== Mus musculus Fam117b (Protein FAM117B) ==

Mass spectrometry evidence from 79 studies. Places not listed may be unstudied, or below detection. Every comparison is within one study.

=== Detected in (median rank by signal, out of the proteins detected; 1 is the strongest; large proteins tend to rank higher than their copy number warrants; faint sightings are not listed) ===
kidney tubules  rank 940 of 6600 (1 study)
glomerular endothelial cells  rank 1600 of 4000 (1 study)
cortical neurons  rank 2800 of 6900 (3 studies, 1800 to 4400)
midbrain  rank 2700 of 5100 (1 study)
pluripotent stem cells  rank 3300 of 7000 (1 study)
late 2-cell embryo  rank 2900 of 5200 (2 studies, 2800 to 2900)
embryonic stem cells  rank 3400 of 6600 (2 studies, 2100 to 4800)
ML-1 cells  rank 3500 of 7000 (1 study)
glomerulus  rank 3400 of 6300 (1 study)
hippocampus  rank 3300 of 5900 (6 studies, 2600 to 5600)
striatum  rank 3600 of 7000 (2 studies, 2600 to 4600)
prefrontal cortex  rank 3500 of 6400 (1 study)
late 1-cell embryo  rank 3300 of 5200 (2 studies, 2900 to 3600)
podocytes  rank 3900 of 7400 (1 study)
glomeruli  rank 4500 of 9700 (1 study)
T cells  rank 4000 of 7400 (1 study)
CD8+ T cells  rank 4300 of 7900 (1 study)
cerebellum  rank 3800 of 6200 (2 studies)
cerebral cortex  rank 4100 of 7000 (5 studies, 4000 to 5200)
Th2 cells  rank 4200 of 7200 (2 studies, 3500 to 4900)
kidney glomerulus  rank 4700 of 8800 (1 study)
thalamus  rank 4900 of 8800 (1 study)
tenocytes  rank 4200 of 6200 (1 study)
C2C12 cells  rank 4600 of 7200 (1 study)
hippocampal neurons  rank 4600 of 7300 (2 studies, 4300 to 5000)
microglia  rank 4300 of 6300 (1 study)
lymph node T cells  rank 4600 of 7000 (1 study)
hypothalamus  rank 4500 of 6700 (4 studies, 1800 to 4900)
neuroblastoma tumor  rank 5100 of 8200 (2 studies, 4000 to 6100)
pancreatic cancer cells  rank 4800 of 7100 (1 study)
brain  rank 5000 of 7500 (7 studies, 3900 to 5700)
B16-F10 cells  rank 5000 of 7400 (1 study)
primary neurons  rank 5700 of 9200 (1 study)
ovary  rank 5400 of 7900 (1 study)

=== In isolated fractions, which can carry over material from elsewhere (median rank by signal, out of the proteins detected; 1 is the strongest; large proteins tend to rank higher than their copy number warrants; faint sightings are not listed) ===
embryonic stem cells, chromatin  rank 2100 of 7900 (1 study)

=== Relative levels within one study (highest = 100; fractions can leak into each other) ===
glomerular endothelial cells 100

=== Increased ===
anti-IgM + anti-CD40 + IL-4 (40 h) vs naive, in B cells purified from lymph nodes of adult C57BL/6 mice: quantified only in IgM + CD40 + IL-4 (n=3)
anti-IgM + IL-4 (40 h) vs naive, in B cells purified from lymph nodes of adult C57BL/6 mice: quantified only in IgM + IL-4 (n=3)
5 uM corticosterone (24 h) vs medium control, in mouse brain endothelial bEnd.3 cells: 1.9-fold (n=5)
FOXK1 overexpression vs empty vector, non-stimulated, in primary CD4+ T cells from mice transduced with a Foxk1 vector vs primary CD4+ T cells from mice transduced with an empty vector: 1.6-fold (n=4)
CD3/CD28 stimulation for 48 h vs not stimulated, Foxk1 knockout, in CD8+ T cells from wild-type mice: 3.8-fold (n=4)
untreated culture for 12 h vs 0 h, in cultured early preimplantation embryos of mice: 2.8-fold (n=2)
wild-type Citrobacter rodentium infection vs uninfected, in intestinal epithelial cells isolated from the colon of mice: 1.6-fold (n=2)
late 1-cell embryo vs MII oocyte, in mouse oocytes and preimplantation embryos: 1.8-fold (n=3)
IL-4 vs untreated, in cultured primary mouse mast cells: 1.6-fold (n=4)
IgE and IL-4 vs untreated, in cultured primary mouse mast cells: 1.7-fold (n=4)
IL-4 and IL-33 vs untreated, in cultured primary mouse mast cells: 1.6-fold (n=4)
IgE, IL-4 and IL-33 vs untreated, in cultured primary mouse mast cells: 1.7-fold (n=4)
postnatal day 5 vs day 2, in oocytes isolated from mouse ovaries: 2.4-fold (n=6)
cerulein-induced acute pancreatitis vs sham, in pancreas of mice: 1.6-fold (n=6)
zygotene vs leptotene spermatocytes, in sorted male germ cells from mouse testis: 2.3-fold (n=3)

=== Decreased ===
8-cell embryo vs 4-cell embryo, in mouse oocytes and preimplantation embryos: 2.9-fold (n=3)
lysolecithin lesion at 7 dpi vs no injection, in corpus callosum of mice: quantified only in 0 dpi control (n=4)
CYLD-deficient vs wild-type, day 3 of reprogramming, in mouse embryonic fibroblasts and early iPSC colonies during reprogramming with Yamanaka factors: 3-fold (n=3)
CYLD-deficient vs wild-type, day 4 of reprogramming, in mouse embryonic fibroblasts and early iPSC colonies during reprogramming with Yamanaka factors: 3.3-fold (n=3)
200 nM halofuginone (5 h) vs untreated, in eIF2α A/A cells, in mouse embryonic fibroblasts with non-phosphorylatable eIF2α (S51A, A/A): 1.6-fold (n=2)
early diplotene vs late pachytene spermatocytes, in sorted male germ cells from mouse testis: 1.6-fold (n=3)

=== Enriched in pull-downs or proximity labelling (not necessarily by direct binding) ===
PSD-targeted TurboID vs no TurboID, in streptavidin pull-downs from somatosensory cortex of Tlx3-Cre mice (layer 5 IT neurons): quantified only in Tlx3 PSD (n=2)
Anxa1-Cre APEX2 pull-down vs Cre-negative control, Lrrk2 G2019S vehicle, in streptavidin pull-downs of APEX2-biotinylated proteins from the substantia nigra pars compacta of adult mice with Anxa1-Cre-targeted dopamine neurons: quantified only in G2019S vehicle (n=3)

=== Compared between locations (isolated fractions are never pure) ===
mesangial cells vs endothelial cells, in Mus musculus: quantified only in endothelial (n=5)
podocytes vs endothelial cells, in Mus musculus: quantified only in endothelial (n=5)

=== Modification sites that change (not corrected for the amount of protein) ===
S10 phosphorylation (Q3U3E2): chronic insulin vs untreated, both insulin-stimulated, in mouse 3T3-L1 adipocytes differentiated in culture: 6.6-fold higher (n=4)
S10 phosphorylation (Q3U3E2): chronic insulin vs untreated, both unstimulated, in mouse 3T3-L1 adipocytes differentiated in culture: 4.1-fold higher (n=4)
S10 phosphorylation (Q3U3E2): 4OHT induction of cRAF-ErT2 (2 h) vs non-induced, both with DMSO, in Erk1-knockout, Erk2-null mouse embryonic stem cells expressing analogue-sensitive Erk2 Q103A and inducible cRAF-ErT2: 1.8-fold lower (n=3)
S120 phosphorylation (Q3U3E2): Dp1Tyb (three Dyrk1a copies) vs Dp1Tyb with Dyrk1a reduced to two copies, in embryonic hearts of E13.5 mice: 1.7-fold higher (n=5)
S148 phosphorylation (Q3U3E2): EPO vs untreated, wild-type JAK2, in mouse Ba/F3 pro-B cells expressing JAK2: quantified only in WT EPO (n=4)
S176 phosphorylation (Q3U3E2): JAK2 V617F vs wild-type JAK2, both untreated, in mouse Ba/F3 pro-B cells expressing JAK2: quantified only in V617F untreated (n=4)
S176 phosphorylation (Q3U3E2): MEK inhibitor vs DMSO, in mouse Ba/F3 pro-B cells expressing JAK2 V617F: 1.7-fold higher (n=4)
S188 phosphorylation (Q3U3E2): wild-type ULK1 vs kinase-dead ULK1, in mouse embryonic fibroblast lysate immobilized on beads, on-bead in vitro kinase assay: 9.7-fold lower (n=3)
S268 phosphorylation (Q3U3E2): Dp1Tyb (three Dyrk1a copies) vs Dp1Tyb with Dyrk1a reduced to two copies, in embryonic hearts of E13.5 mice: 1.6-fold higher (n=5)
S268 phosphorylation (Q3U3E2): 72 h of epiblast-like cell induction vs untreated, in mouse embryonic stem cells (E14TG2a) differentiated towards epiblast-like cells: quantified only in 0 min (n=4)
S302 phosphorylation (Q3U3E2): chronic insulin vs untreated, both insulin-stimulated, in mouse 3T3-L1 adipocytes differentiated in culture: 4.1-fold higher (n=4)
S302 phosphorylation (Q3U3E2): dexamethasone vs untreated, both insulin-stimulated, in mouse 3T3-L1 adipocytes differentiated in culture: 2.5-fold higher (n=4)
S302 phosphorylation (Q3U3E2): dexamethasone vs untreated, both unstimulated, in mouse 3T3-L1 adipocytes differentiated in culture: 2.3-fold higher (n=4)
S302 phosphorylation (Q3U3E2): high KCl (56 mM, 5 min) vs low KCl (5.6 mM, 5 min), in cultured hippocampal neurons from mouse embryos (DIV21): 2.1-fold lower (n=4)
S386 phosphorylation (Q3U3E2): chronic insulin vs untreated, both insulin-stimulated, in mouse 3T3-L1 adipocytes differentiated in culture: 3-fold higher (n=4)
S386 phosphorylation (Q3U3E2): dexamethasone vs untreated, both unstimulated, in mouse 3T3-L1 adipocytes differentiated in culture: 3.2-fold higher (n=4)
S386 phosphorylation (Q3U3E2): 72 h of epiblast-like cell induction vs untreated, in mouse embryonic stem cells (E14TG2a) differentiated towards epiblast-like cells: 2.9-fold lower (n=4)
S399 phosphorylation (Q3U3E2): chronic insulin vs untreated, both insulin-stimulated, in mouse 3T3-L1 adipocytes differentiated in culture: 14-fold higher (n=4)
S407 phosphorylation (Q3U3E2): ruxolitinib and EPO vs EPO alone, wild-type JAK2, in mouse Ba/F3 pro-B cells expressing JAK2: 1.9-fold higher (n=4)
S407 and/or S409 phosphorylation (Q3U3E2): Ybx1 shRNA knockdown vs non-targeting shRNA, in mouse Ba/F3 pro-B cells expressing JAK2 V617F: 3.3-fold higher (n=4)
S409 phosphorylation (Q3U3E2): JAK2 V617F vs wild-type JAK2, both untreated, in mouse Ba/F3 pro-B cells expressing JAK2: 1.5-fold higher (n=4)
S409 phosphorylation (Q3U3E2): ruxolitinib and EPO vs EPO alone, wild-type JAK2, in mouse Ba/F3 pro-B cells expressing JAK2: 1.9-fold higher (n=4)
S444 phosphorylation (Q3U3E2): chronic insulin vs untreated, both insulin-stimulated, in mouse 3T3-L1 adipocytes differentiated in culture: 3.5-fold higher (n=4)
S444 phosphorylation (Q3U3E2): dexamethasone vs untreated, both insulin-stimulated, in mouse 3T3-L1 adipocytes differentiated in culture: 2-fold higher (n=4)
S444 phosphorylation (Q3U3E2): TNF vs untreated, both insulin-stimulated, in mouse 3T3-L1 adipocytes differentiated in culture: 2.1-fold higher (n=4)
S444 phosphorylation (Q3U3E2): high KCl (56 mM, 5 min) vs low KCl (5.6 mM, 5 min), in cultured hippocampal neurons from mouse embryos (DIV21): 1.4-fold lower (n=4)
S51 phosphorylation (Q3U3E2): JAK2 V617F vs wild-type JAK2, both untreated, in mouse Ba/F3 pro-B cells expressing JAK2: 3.4-fold lower (n=4)
S51 phosphorylation (Q3U3E2): EPO vs untreated, wild-type JAK2, in mouse Ba/F3 pro-B cells expressing JAK2: 2.7-fold lower (n=4)
S51 phosphorylation (Q3U3E2): ruxolitinib and EPO vs EPO alone, wild-type JAK2, in mouse Ba/F3 pro-B cells expressing JAK2: 2.1-fold higher (n=4)
S51 phosphorylation (Q3U3E2): high KCl (56 mM, 5 min) vs low KCl (5.6 mM, 5 min), in cultured hippocampal neurons from mouse embryos (DIV21): 2.5-fold lower (n=4)
S51 phosphorylation (Q3U3E2): pilocarpine-induced status epilepticus vs mock treatment, both 4 h after, diazepam given to both, in hippocampus of adult male C57BL/6N mice: 1.4-fold lower (n=4)
S88 phosphorylation (Q3U3E2): Dp1Tyb (three Dyrk1a copies) vs Dp1Tyb with Dyrk1a reduced to two copies, in embryonic hearts of E13.5 mice: 1.5-fold higher (n=5)
S88 phosphorylation (Q3U3E2): pilocarpine-induced status epilepticus vs mock treatment, both 4 h after, diazepam given to both, in hippocampus of adult male C57BL/6N mice: 2.7-fold lower (n=4)
T391 phosphorylation (Q3U3E2): chronic insulin vs untreated, both unstimulated, in mouse 3T3-L1 adipocytes differentiated in culture: 2.6-fold higher (n=4)
T391 phosphorylation (Q3U3E2): dexamethasone vs untreated, both unstimulated, in mouse 3T3-L1 adipocytes differentiated in culture: 3-fold higher (n=4)